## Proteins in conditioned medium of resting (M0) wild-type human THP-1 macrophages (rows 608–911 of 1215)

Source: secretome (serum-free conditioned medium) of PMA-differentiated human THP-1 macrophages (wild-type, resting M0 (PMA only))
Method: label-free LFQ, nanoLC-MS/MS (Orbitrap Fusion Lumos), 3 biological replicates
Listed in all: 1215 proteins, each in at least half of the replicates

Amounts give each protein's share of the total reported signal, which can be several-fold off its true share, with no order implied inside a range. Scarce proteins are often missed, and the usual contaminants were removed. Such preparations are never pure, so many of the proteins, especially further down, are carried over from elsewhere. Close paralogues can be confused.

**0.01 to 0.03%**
ACP1 – Low molecular weight phosphotyrosine protein phosphatase	known location: cytoplasm
ACTL6A – Actin-like protein 6A	known location: nucleus
ACY1 – Aminoacylase-1	known location: cytoplasm
AP1B1 – AP-1 complex subunit beta-1	known location: Golgi and cytoplasmic vesicle
BCLAF1 – Bcl-2-associated transcription factor 1	known location: cytoplasm and nucleus
BOLA2 – BolA-like protein 2	known location: cytoplasm and nucleus
BROX – BRO1 domain-containing protein BROX	known location: nucleus
CAPZA2 – F-actin-capping protein subunit alpha-2
CAST – Calpastatin
CBX1 – Chromobox protein homolog 1	known location: nucleus
CD109 – CD109 antigen	known location: cell membrane
CDK6 – Cyclin-dependent kinase 6	known location: cytoplasm and nucleus
CKB – Creatine kinase B-type	known location: cytoplasm and cytosol
CNPY2 – Protein canopy homolog 2	known location: endoplasmic reticulum
COPG1 – Coatomer subunit gamma-1	known location: cytoplasm and Golgi
COPS6 – COP9 signalosome complex subunit 6	known location: nucleus and cytoplasm
CORO1B – Coronin-1B	known location: cytoplasm and cytoskeleton
COX17 – Cytochrome c oxidase copper chaperone	known location: mitochondrion and cytoplasm
CRKL – Crk-like protein
CS – Citrate synthase, mitochondrial	known location: mitochondrion
CSRP1 – Cysteine and glycine-rich protein 1	known location: nucleus
CTSA – Lysosomal protective protein	known location: lysosome
DDX21 – Nucleolar RNA helicase 2	known location: nucleus and nucleolus
DEK – Protein DEK	known location: nucleus
DHX15 – ATP-dependent RNA helicase DHX15	known location: nucleus and nucleolus
DSC2 – Desmocollin-2	known location: cell membrane and cell junction
DYNC1H1 – Cytoplasmic dynein 1 heavy chain 1	known location: cytoplasm and cytoskeleton
ECHS1 – Enoyl-CoA hydratase, mitochondrial	known location: mitochondrion
EDF1 – Endothelial differentiation-related factor 1	known location: cytoplasm and nucleus
EIF1AX/EIF1AY – Eukaryotic translation initiation factor 1A, X-chromosomal	known location: cytoplasm
EIF2S3/EIF2S3B – Eukaryotic translation initiation factor 2 subunit 3	known location: cytoplasm and cytosol
EIF3F – Eukaryotic translation initiation factor 3 subunit F	known location: cytoplasm
EIF3L – Eukaryotic translation initiation factor 3 subunit L	known location: cytoplasm
EIF4G1 – Eukaryotic translation initiation factor 4 gamma 1	known location: cytoplasm and nucleus
ELOC – Elongin-C	known location: nucleus
ENSA – Alpha-endosulfine	known location: cytoplasm
EPB41L2 – Band 4.1-like protein 2	known location: cytoplasm and cytoskeleton
ERP29 – Endoplasmic reticulum resident protein 29	known location: endoplasmic reticulum and melanosome
FAM107B – Protein FAM107B
FUCA1 – Tissue alpha-L-fucosidase	known location: lysosome
GATD3 – Glutamine amidotransferase-like class 1 domain-containing protein 3, mitochondrial	known location: mitochondrion
GBA1 – Lysosomal acid glucosylceramidase	known location: lysosome
GGCT – Gamma-glutamylcyclotransferase
GLA – Alpha-galactosidase A	known location: lysosome
GLUD1/GLUD2 – Glutamate dehydrogenase 1, mitochondrial	known location: mitochondrion and endoplasmic reticulum
GSS – Glutathione synthetase
GSTM3 – Glutathione S-transferase Mu 3	known location: cytoplasm
HADH – Hydroxyacyl-coenzyme A dehydrogenase, mitochondrial	known location: mitochondrion
HNRNPA3 – Heterogeneous nuclear ribonucleoprotein A3	known location: nucleus
HNRNPL – Heterogeneous nuclear ribonucleoprotein L	known location: nucleus and nucleoplasm
HNRNPM – Heterogeneous nuclear ribonucleoprotein M	known location: nucleus and nucleolus
HP1BP3 – Heterochromatin protein 1-binding protein 3	known location: nucleus and chromosome
HSPG2 – Basement membrane-specific heparan sulfate proteoglycan core protein	known location: secreted and extracellular space
HYOU1 – Hypoxia up-regulated protein 1	known location: endoplasmic reticulum
IDH2 – Isocitrate dehydrogenase [NADP], mitochondrial	known location: mitochondrion
IGFBP7 – Insulin-like growth factor-binding protein 7	known location: secreted
IL1B – Interleukin-1 beta	known location: cytoplasm and cytosol
IPO5 – Importin-5	known location: cytoplasm and nucleus
KARS1 – Lysine--tRNA ligase	known location: cytoplasm and cytosol
KHDRBS1 – KH domain-containing, RNA-binding, signal transduction-associated protein 1	known location: nucleus and cytoplasm
LAMP2 – Lysosome-associated membrane glycoprotein 2	known location: lysosome and endosome membrane
LRP1 – Prolow-density lipoprotein receptor-related protein 1	known location: cell membrane and membrane
LUC7L2 – Putative RNA-binding protein Luc7-like 2	known location: nucleus and nucleoplasm
MANF – Mesencephalic astrocyte-derived neurotrophic factor	known location: secreted and endoplasmic reticulum
MATR3 – Matrin-3	known location: nucleus
MCM3 – DNA replication licensing factor MCM3	known location: nucleus and chromosome
MCM6 – DNA replication licensing factor MCM6	known location: nucleus and chromosome
MDK – Midkine	known location: secreted
MMP2 – 72 kDa type IV collagenase	known location: secreted and extracellular space
MYG1 – MYG1 exonuclease	known location: nucleus and nucleoplasm
NANS – N-acetylneuraminate-9-phosphate synthase
NAP1L4 – Nucleosome assembly protein 1-like 4	known location: nucleus and cytoplasm
NDRG2 – Protein NDRG2	known location: cytoplasm and perinuclear region
NIT2 – Omega-amidase NIT2	known location: cytoplasm
NMI – N-myc-interactor	known location: cytoplasm and nucleus
NMT1 – Glycylpeptide N-tetradecanoyltransferase 1	known location: cytoplasm and cytosol
NSFL1C – NSFL1 cofactor p47	known location: nucleus and Golgi
NUCB2 – Nucleobindin-2	known location: Golgi and membrane
NUDT3 – Diphosphoinositol polyphosphate phosphohydrolase 1	known location: cytoplasm and nucleus
OSGEP – tRNA N6-adenosine threonylcarbamoyltransferase	known location: cytoplasm and nucleus
PABPN1 – Polyadenylate-binding protein 2	known location: nucleus and cytoplasm
PCBD1 – Pterin-4-alpha-carbinolamine dehydratase	known location: cytoplasm and nucleus
PCBP2 – Poly(rC)-binding protein 2	known location: nucleus and cytoplasm
PCNP – PEST proteolytic signal-containing nuclear protein	known location: nucleus
PDCD6IP – Programmed cell death 6-interacting protein	known location: cytoplasm and cytosol
PECAM1 – Platelet endothelial cell adhesion molecule	known location: cell membrane and membrane raft
PEPD – Xaa-Pro dipeptidase
PFDN1 – Prefoldin subunit 1
PFDN5 – Prefoldin subunit 5	known location: nucleus and cytoplasm
PFKP – ATP-dependent 6-phosphofructokinase, platelet type	known location: cytoplasm
PHPT1 – 14 kDa phosphohistidine phosphatase	known location: cytoplasm
PLEKHO2 – Pleckstrin homology domain-containing family O member 2
PLIN3 – Perilipin-3	known location: lipid droplet and endosome membrane
PLOD1 – Procollagen-lysine,2-oxoglutarate 5-dioxygenase 1	known location: rough endoplasmic reticulum membrane
PNPO – Pyridoxine-5'-phosphate oxidase
PPA1 – Inorganic pyrophosphatase	known location: cytoplasm
PSMC2 – 26S proteasome regulatory subunit 7	known location: cytoplasm
PSMD1 – 26S proteasome non-ATPase regulatory subunit 1
PSMD12 – 26S proteasome non-ATPase regulatory subunit 12
PSMD13 – 26S proteasome non-ATPase regulatory subunit 13
PSMD2 – 26S proteasome non-ATPase regulatory subunit 2
PVR – Poliovirus receptor	known location: cell membrane and secreted
PYM1 – Partner of Y14 and mago	known location: cytoplasm and nucleus
QARS1 – Glutamine--tRNA ligase	known location: cytoplasm and cytosol
QDPR – Dihydropteridine reductase
RAB1A – Ras-related protein Rab-1A	known location: Golgi and endoplasmic reticulum
RAB6A/RAB6B – Ras-related protein Rab-6A	known location: Golgi and cytoplasmic vesicle
RAC1/RAC3 – Ras-related C3 botulinum toxin substrate 1	known location: cell membrane and melanosome
RAD23A – UV excision repair protein RAD23 homolog A	known location: nucleus
RAP1B/RAP1A/RAP1BL – Ras-related protein Rap-1b	known location: cell membrane and cytoplasm
RPE – Ribulose-phosphate 3-epimerase
RPL10 – Large ribosomal subunit protein uL16	known location: cytoplasm
RPL14 – Large ribosomal subunit protein eL14	known location: cytoplasm
RPL19 – Large ribosomal subunit protein eL19	known location: cytoplasm
RPL23 – Large ribosomal subunit protein uL14	known location: cytoplasm
RPL26/RPL26L1 – Large ribosomal subunit protein uL24	known location: cytoplasm
RPL27 – Large ribosomal subunit protein eL27	known location: cytoplasm and cytosol
RPL3 – Large ribosomal subunit protein uL3	known location: nucleus and nucleolus
RPL35 – Large ribosomal subunit protein uL29	known location: cytoplasm
RPL7 – Large ribosomal subunit protein uL30	known location: cytoplasm
RPL8 – Large ribosomal subunit protein uL2	known location: cytoplasm
RPS17 – Small ribosomal subunit protein eS17	known location: cytoplasm and nucleus
RPS27 – Small ribosomal subunit protein eS27	known location: cytoplasm and nucleus
RPS4X – Small ribosomal subunit protein eS4, X isoform	known location: cytoplasm and nucleus
RRBP1 – Ribosome-binding protein 1	known location: endoplasmic reticulum
RUVBL1 – RuvB-like 1	known location: nucleus and nucleoplasm
RUVBL2 – RuvB-like 2	known location: nucleus and nucleoplasm
SDC2 – Syndecan-2	known location: membrane
SEPTIN2 – Septin-2	known location: cytoplasm and cytoskeleton
SEPTIN7 – Septin-7	known location: cytoplasm and chromosome
SERPINB6 – Serpin B6	known location: cytoplasm
SERPINB8 – Serpin B8	known location: cytoplasm
SF3B1 – Splicing factor 3B subunit 1	known location: nucleus
SF3B2 – Splicing factor 3B subunit 2	known location: nucleus
SNRPD1 – Small nuclear ribonucleoprotein Sm D1	known location: cytoplasm and cytosol
SNRPD2 – Small nuclear ribonucleoprotein Sm D2	known location: cytoplasm and cytosol
SNRPD3 – Small nuclear ribonucleoprotein Sm D3	known location: cytoplasm and cytosol
SNRPG/SNRPGP15 – Small nuclear ribonucleoprotein G	known location: cytoplasm and cytosol
SNX6 – Sorting nexin-6	known location: early endosome and early endosome membrane
SRP9 – Signal recognition particle 9 kDa protein	known location: cytoplasm
SRRM2 – Serine/arginine repetitive matrix protein 2	known location: nucleus
SSRP1 – FACT complex subunit SSRP1	known location: nucleus and nucleolus
STAT1 – Signal transducer and activator of transcription 1-alpha/beta	known location: cytoplasm and nucleus
SUPT16H – FACT complex subunit SPT16	known location: nucleus and chromosome
TARDBP – TAR DNA-binding protein 43	known location: nucleus and cytoplasm
THOP1 – Thimet oligopeptidase	known location: cytoplasm
TIPRL – TIP41-like protein	known location: cytoplasm
TOP1 – DNA topoisomerase 1	known location: nucleus and nucleolus
TPP1 – Tripeptidyl-peptidase 1	known location: lysosome and melanosome
TXNDC12 – Thioredoxin domain-containing protein 12	known location: endoplasmic reticulum
UCHL3 – Ubiquitin carboxyl-terminal hydrolase isozyme L3	known location: cytoplasm
UFC1 – Ubiquitin-fold modifier-conjugating enzyme 1
UPP1 – Uridine phosphorylase 1
USP14 – Ubiquitin carboxyl-terminal hydrolase 14	known location: cytoplasm and cell membrane
USP5 – Ubiquitin carboxyl-terminal hydrolase 5	known location: cytoplasm and stress granule
VARS1 – Valine--tRNA ligase
VAT1 – Synaptic vesicle membrane protein VAT-1 homolog	known location: cytoplasm and mitochondrion
VBP1 – Prefoldin subunit 3	known location: cytoplasm and nucleus
VPS29 – Vacuolar protein sorting-associated protein 29	known location: cytoplasm and membrane
WDR12 – Ribosome biogenesis protein WDR12	known location: nucleus and nucleolus
XPOT – Exportin-T	known location: nucleus and cytoplasm
YARS1 – Tyrosine--tRNA ligase, cytoplasmic	known location: cytoplasm and nucleus

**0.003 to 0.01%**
ACIN1 – Apoptotic chromatin condensation inducer in the nucleus	known location: nucleus and nucleoplasm
ACTR1A – Alpha-centractin	known location: cytoplasm and cytoskeleton
ADAM10 – Disintegrin and metalloproteinase domain-containing protein 10	known location: cell membrane and Golgi
ADAMDEC1 – ADAM DEC1	known location: secreted
ADK – Adenosine kinase	known location: nucleus and cytoplasm
ADPRS – ADP-ribosylhydrolase ARH3	known location: nucleus and cytoplasm
AHNAK – Neuroblast differentiation-associated protein AHNAK	known location: nucleus
AHSA1 – Activator of 90 kDa heat shock protein ATPase homolog 1	known location: cytoplasm and cytosol
AIMP1 – Aminoacyl tRNA synthase complex-interacting multifunctional protein 1	known location: nucleus and cytoplasm
AKR7A2 – Aflatoxin B1 aldehyde reductase member 2	known location: mitochondrion and Golgi
API5 – Apoptosis inhibitor 5	known location: nucleus and cytoplasm
ARGLU1 – Arginine and glutamate-rich protein 1	known location: nucleus and chromosome
ARRB1 – Beta-arrestin-1	known location: cytoplasm and nucleus
ATP6AP2 – Renin receptor	known location: endoplasmic reticulum and lysosome
BID – BH3-interacting domain death agonist	known location: cytoplasm and mitochondrion
BIN2 – Bridging integrator 2	known location: cytoplasm and cell projection
BLVRB – Flavin reductase (NADPH)	known location: cytoplasm
CAPRIN1 – Caprin-1	known location: cytoplasm and cytoplasmic ribonucleoprotein granule
CARS1 – Cysteine--tRNA ligase, cytoplasmic	known location: cytoplasm
CBX5 – Chromobox protein homolog 5	known location: nucleus and chromosome
CD33 – Myeloid cell surface antigen CD33	known location: cell membrane and peroxisome
CDC5L – Cell division cycle 5-like protein	known location: nucleus and cytoplasm
CHID1 – Chitinase domain-containing protein 1	known location: secreted and lysosome
CNBP – CCHC-type zinc finger nucleic acid binding protein	known location: nucleus and cytoplasm
COPB1 – Coatomer subunit beta	known location: cytoplasm and Golgi
COPB2 – Coatomer subunit beta'	known location: cytoplasm and cytosol
COPS2 – COP9 signalosome complex subunit 2	known location: cytoplasm and nucleus
COPS4 – COP9 signalosome complex subunit 4	known location: cytoplasm and nucleus
COPS5 – COP9 signalosome complex subunit 5	known location: cytoplasm and cytosol
CZIB – CXXC motif containing zinc binding protein
DCPS – m7GpppX diphosphatase	known location: cytoplasm and nucleus
DDAH2 – Putative hydrolase DDAH2	known location: cytoplasm and mitochondrion
DDX1 – ATP-dependent RNA helicase DDX1	known location: nucleus and cytoplasm
DDX6 – Probable ATP-dependent RNA helicase DDX6	known location: cytoplasm and p-body
DHX9 – ATP-dependent RNA helicase A	known location: nucleus and nucleoplasm
DPP7 – Dipeptidyl peptidase 2	known location: lysosome and cytoplasmic vesicle
DPYSL2 – Dihydropyrimidinase-related protein 2	known location: cytoplasm and cytosol
DUT – Deoxyuridine 5'-triphosphate nucleotidohydrolase, mitochondrial	known location: nucleus and mitochondrion
EHD1 – EH domain-containing protein 1	known location: recycling endosome membrane and early endosome membrane
EIF2A – Eukaryotic translation initiation factor 2A
EIF3C/EIF3CL – Eukaryotic translation initiation factor 3 subunit C	known location: cytoplasm
EIF3E – Eukaryotic translation initiation factor 3 subunit E	known location: cytoplasm and nucleus
EIF3H – Eukaryotic translation initiation factor 3 subunit H	known location: cytoplasm
EIF3M – Eukaryotic translation initiation factor 3 subunit M	known location: cytoplasm
EIF4A3 – Eukaryotic initiation factor 4A-III	known location: nucleus and cytoplasm
ENOPH1 – Enolase-phosphatase E1	known location: cytoplasm and nucleus
ESYT1 – Extended synaptotagmin-1	known location: endoplasmic reticulum and cell membrane
ETF1 – Eukaryotic peptide chain release factor subunit 1	known location: cytoplasm
EVL – Ena/VASP-like protein	known location: cytoplasm and cytoskeleton
FARSB – Phenylalanine--tRNA ligase beta subunit	known location: cytoplasm
FKBP5 – Peptidyl-prolyl cis-trans isomerase FKBP5	known location: cytoplasm and nucleus
FNTA – Protein farnesyltransferase/geranylgeranyltransferase type-1 subunit alpha
GAA – Lysosomal alpha-glucosidase	known location: lysosome
GALM – Galactose mutarotase	known location: cytoplasm
GART – Trifunctional purine biosynthetic protein adenosine-3
GFUS – GDP-L-fucose synthase
GGH – Gamma-glutamyl hydrolase	known location: secreted and extracellular space
GOT2 – Aspartate aminotransferase, mitochondrial	known location: mitochondrion and cell membrane
GRHPR – Glyoxylate reductase/hydroxypyruvate reductase
HAT1 – Histone acetyltransferase type B catalytic subunit	known location: nucleus and mitochondrion
HNRNPH1/HNRNPH2 – Heterogeneous nuclear ribonucleoprotein H	known location: nucleus and nucleoplasm
IARS1 – Isoleucine--tRNA ligase, cytoplasmic	known location: cytoplasm and cytosol
IDI1 – Isopentenyl-diphosphate Delta-isomerase 1	known location: peroxisome
IMPA1 – Inositol monophosphatase 1	known location: cytoplasm
IRF2BP2 – Interferon regulatory factor 2-binding protein 2	known location: cytoplasm and nucleus
IRGQ – Immunity-related GTPase family Q protein	known location: lysosome and cytoplasmic vesicle
LAP3 – Cytosol aminopeptidase	known location: cytoplasm
LFNG – Beta-1,3-N-acetylglucosaminyltransferase lunatic fringe	known location: Golgi
LMAN2 – Vesicular integral-membrane protein VIP36	known location: endoplasmic reticulum and Golgi
LMNB2 – Lamin-B2	known location: nucleus
LSM6 – U6 snRNA-associated Sm-like protein LSm6	known location: cytoplasm and nucleus
MANBA – Beta-mannosidase	known location: lysosome
MAPK1 – Mitogen-activated protein kinase 1	known location: cytoplasm and cytoskeleton
MARCKS – Myristoylated alanine-rich C-kinase substrate	known location: cell membrane and cytoplasm
ME1 – NADP-dependent malic enzyme	known location: cytoplasm
MERTK – Tyrosine-protein kinase Mer	known location: cell membrane
MINPP1 – Multiple inositol polyphosphate phosphatase 1	known location: endoplasmic reticulum and secreted
MSRA – Mitochondrial peptide methionine sulfoxide reductase	known location: mitochondrion and cytoplasm
MTHFD1 – C-1-tetrahydrofolate synthase, cytoplasmic	known location: cytoplasm
NAA50 – N-alpha-acetyltransferase 50	known location: cytoplasm and nucleus
NONO – Non-POU domain-containing octamer-binding protein	known location: nucleus and nucleolus
NRDC – Nardilysin	known location: mitochondrion and cell projection
NSF – Vesicle-fusing ATPase	known location: cytoplasm
OGFR – Opioid growth factor receptor	known location: cytoplasm and nucleus
PABPC1/PABPC3 – Polyadenylate-binding protein 1	known location: cytoplasm and stress granule
PACSIN2 – Protein kinase C and casein kinase substrate in neurons protein 2	known location: cytoplasm and cytoskeleton
PAFAH1B2 – Platelet-activating factor acetylhydrolase IB subunit alpha2	known location: cytoplasm
PAK2 – Serine/threonine-protein kinase PAK 2	known location: cytoplasm and nucleus
PDGFRB – Platelet-derived growth factor receptor beta	known location: cell membrane and cytoplasmic vesicle
PFDN6 – Prefoldin subunit 6
PFKL – ATP-dependent 6-phosphofructokinase, liver type	known location: cytoplasm
PLPBP – Pyridoxal phosphate homeostasis protein
PPCS – Phosphopantothenate--cysteine ligase
PPIL3 – Peptidyl-prolyl cis-trans isomerase-like 3
PPP1R7 – Protein phosphatase 1 regulatory subunit 7	known location: nucleus
PRMT5 – Protein arginine N-methyltransferase 5	known location: cytoplasm and nucleus
PROS1 – Vitamin K-dependent protein S	known location: secreted
PRPF8 – Pre-mRNA-processing-splicing factor 8	known location: nucleus
PSMC4 – 26S proteasome regulatory subunit 6B	known location: cytoplasm and nucleus
PSMC5 – 26S proteasome regulatory subunit 8	known location: cytoplasm and nucleus
PSMC6 – 26S proteasome regulatory subunit 10B	known location: cytoplasm and nucleus
PSMD3 – 26S proteasome non-ATPase regulatory subunit 3
PSMD7 – 26S proteasome non-ATPase regulatory subunit 7
PSME3 – Proteasome activator complex subunit 3	known location: nucleus and cytoplasm
PSPH – Phosphoserine phosphatase	known location: cytoplasm and cytosol
PTGR1 – Prostaglandin reductase 1	known location: cytoplasm
PTPA – Serine/threonine-protein phosphatase 2A activator	known location: cytoplasm and nucleus
PTPRS – Receptor-type tyrosine-protein phosphatase S	known location: cell membrane and cell projection
PUF60 – Poly(U)-binding-splicing factor PUF60	known location: nucleus
QPRT – Nicotinate-nucleotide pyrophosphorylase [carboxylating]
RAB5C – Ras-related protein Rab-5C	known location: cell membrane and early endosome membrane
RABGGTB – Geranylgeranyl transferase type-2 subunit beta
RARS1 – Arginine--tRNA ligase, cytoplasmic	known location: cytoplasm and cytosol
RO60 – RNA-binding protein RO60	known location: cytoplasm
RPL21 – Large ribosomal subunit protein eL21	known location: cytoplasm and cytosol
RPL28 – Large ribosomal subunit protein eL28	known location: cytoplasm
RPL34 – Large ribosomal subunit protein eL34	known location: cytoplasm and cytosol
RPS24 – Small ribosomal subunit protein eS24	known location: cytoplasm and nucleus
SCAF11 – Protein SCAF11	known location: nucleus
SEPTIN9 – Septin-9	known location: cytoplasm and cytoskeleton
SF3A1 – Splicing factor 3A subunit 1	known location: nucleus
SF3B3 – Splicing factor 3B subunit 3	known location: nucleus
SHMT2 – Serine hydroxymethyltransferase, mitochondrial	known location: mitochondrion and cytoplasm
SLC3A2 – Amino acid transporter heavy chain SLC3A2	known location: apical cell membrane and cell membrane
SNRNP200 – U5 small nuclear ribonucleoprotein 200 kDa helicase	known location: nucleus
SNRPA – U1 small nuclear ribonucleoprotein A	known location: nucleus
SNRPA1 – U2 small nuclear ribonucleoprotein A'	known location: nucleus
SNRPB/SNRPN – Small nuclear ribonucleoprotein-associated proteins B and B'	known location: cytoplasm and cytosol
SNX5 – Sorting nexin-5	known location: endosome and early endosome
SORD – Sorbitol dehydrogenase	known location: mitochondrion and cell projection
SPTAN1 – Spectrin alpha chain, non-erythrocytic 1	known location: cytoplasm and cytoskeleton
SRM – Spermidine synthase
STAT3 – Signal transducer and activator of transcription 3	known location: cytoplasm and nucleus
TBCB – Tubulin-folding cofactor B	known location: cytoplasm and cytoskeleton
TBL1XR1 – F-box-like/WD repeat-containing protein TBL1XR1	known location: nucleus
TGM2 – Protein-glutamine gamma-glutamyltransferase 2	known location: cytoplasm and cytosol
THRAP3 – Thyroid hormone receptor-associated protein 3	known location: nucleus and nucleoplasm
TNPO1 – Transportin-1	known location: cytoplasm and nucleus
TRA2B – Transformer-2 protein homolog beta	known location: nucleus
TUBB6 – Tubulin beta-6 chain	known location: cytoplasm and cytoskeleton
TXN2 – Thioredoxin, mitochondrial	known location: mitochondrion
USO1 – General vesicular transport factor p115	known location: cytoplasm and cytosol